== Uncharacterized protein YNL050C (YNL050C), Saccharomyces cerevisiae ==

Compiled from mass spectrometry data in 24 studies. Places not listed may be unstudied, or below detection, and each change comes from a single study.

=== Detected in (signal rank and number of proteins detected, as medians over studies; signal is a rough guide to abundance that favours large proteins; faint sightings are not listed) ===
• cultured cells	#1900 of 3900 (16 studies, middle half 1800 to 2500)

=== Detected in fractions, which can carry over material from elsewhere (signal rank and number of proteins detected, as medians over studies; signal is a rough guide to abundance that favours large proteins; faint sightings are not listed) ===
• cultured cells, chromatin	#820 of 4600 (1 study)

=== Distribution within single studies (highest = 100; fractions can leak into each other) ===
• fractions of cultured cells: 24,000 g pellet 100, 78,000 g pellet 97, 12,000 g pellet 65, 6,000 g pellet 54, down to cytosol 17

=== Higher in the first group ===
• glucose-limited chemostat cultures of Saccharomyces cerevisiae CEN.PK113-7D; two-compartment scale-down system with glucose gradients vs single well-mixed chemostat: 1.6× (n=18)
• Saccharomyces cerevisiae cells; 2 h recovery vs YPE growth, wild type: 1.8× (n=3)

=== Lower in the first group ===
• wild-type Saccharomyces cerevisiae cells grown in SCD medium; tunicamycin (4 h) vs untreated: 2× (n=4)
• chromatin fraction of alpha-factor G1-arrested Saccharomyces cerevisiae cells; Zeocin vs untreated, in wild-type cells: 2.3× (n=3)
• clarified lysate of Saccharomyces cerevisiae BY4742 cells from log-phase culture; desiccated and rehydrated soluble fraction vs total lysate: 1.7× (n=3)

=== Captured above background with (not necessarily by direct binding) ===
• TAP pull-downs from Saccharomyces cerevisiae BY4741 cells grown in YPD; Prp43-TAP pull-down vs untagged control pull-down: quantified only in Prp43-TAP (n=4)

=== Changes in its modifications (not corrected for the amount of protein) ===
• S113 phosphorylation (P53952): Saccharomyces cerevisiae cells grown in synthetic dextrose complete medium; rapamycin for 1 h vs untreated, in npr1 deletion cells: 1.9× lower (n=3)
• S113 phosphorylation (P53952): Saccharomyces cerevisiae wild-type cells grown in synthetic dextrose complete medium; nitrogen starvation vs exponential growth, wild type: 2.6× lower (n=6)
• S25 phosphorylation (P53952): Saccharomyces cerevisiae BY4741 cells; starvation vs exponential growth: 1.8× lower (n=2)
• S55 phosphorylation (P53952): W303 Saccharomyces cerevisiae cells synchronized in G1 with alpha factor and released; nocodazole mitotic arrest (90 min) vs early S-phase (30 min) after release from G1: 1.7× lower (n=3)
• S55 phosphorylation (P53952): Saccharomyces cerevisiae BY4741 cells; starvation vs exponential growth: 2.1× lower (n=2)